**Equus caballus AMT aminomethyltransferase [ENSECAP00000010169]**

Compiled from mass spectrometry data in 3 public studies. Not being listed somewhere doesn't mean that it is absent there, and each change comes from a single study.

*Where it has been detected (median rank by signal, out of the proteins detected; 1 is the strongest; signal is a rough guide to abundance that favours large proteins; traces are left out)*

right ventricle — #910 of 4600 (1 study)
right atrium — #980 of 3900 (2 studies, 970 to 990)
left ventricle — #970 of 3600 (2 studies, 930 to 1000)
left atrium — #1100 of 3100 (3 studies, 940 to 1500)